SBDS (Ribosome maturation protein SBDS), Bos taurus [Q3SWZ6]

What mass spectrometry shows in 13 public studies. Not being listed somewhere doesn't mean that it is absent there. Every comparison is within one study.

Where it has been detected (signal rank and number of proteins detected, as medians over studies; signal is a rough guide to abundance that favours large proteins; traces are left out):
soft palate epithelial cells (Bos taurus with Foot-and-mouth disease virus) — #280 of 2400 (1 study)
MDBK cells (Bos taurus with Caprine alphaherpesvirus 1) — #430 of 3100 (1 study)
MDBK cells — #450 of 3100 (1 study)
rumen epithelium — #920 of 3000 (1 study)
sperm — #930 of 2500 (1 study)
kidney — #1600 of 5200 (1 study)
arcuate nucleus — #1500 of 4300 (1 study)
anterior pituitary — #1400 of 3800 (1 study)
testis — #1600 of 4400 (1 study)
submandibular gland — #1600 of 3100 (1 study)
myoblasts — #2000 of 4800 (1 study)
granulosa cells — #1900 of 4100 (1 study)

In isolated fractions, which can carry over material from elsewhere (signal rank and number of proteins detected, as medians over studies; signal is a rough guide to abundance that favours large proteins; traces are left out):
lens cortex, insoluble fraction — #280 of 1200 (1 study)

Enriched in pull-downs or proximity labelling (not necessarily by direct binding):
anti-alpha4s pull-down vs OX8 control antibody pull-down — immunoprecipitates from bovine testis — 8.2× (n=4)

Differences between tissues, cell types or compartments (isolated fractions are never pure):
outer cortex region 1 vs outer cortex region 2 — insoluble fraction of lens cortex fiber cells from bovine lenses — 2.1× higher (n=4)
outer cortex region 1 vs outer cortex region 2 — soluble fraction of lens cortex fiber cells from bovine lenses — 2.5× higher (n=4)